Title: Arabidopsis thaliana RABA4C – Ras-related protein RABA4c

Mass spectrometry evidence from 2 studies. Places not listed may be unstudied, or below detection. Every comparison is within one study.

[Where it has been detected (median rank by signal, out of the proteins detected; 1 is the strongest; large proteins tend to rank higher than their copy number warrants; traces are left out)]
- seed	no. 1900 of 7800 (1 study)
- seedling (Arabidopsis thaliana with Actinacidiphila bryophytorum)	no. 1100 of 2400 (1 study)
- seedling (Arabidopsis thaliana with Actinacidiphila cocklensis)	no. 1200 of 2400 (1 study)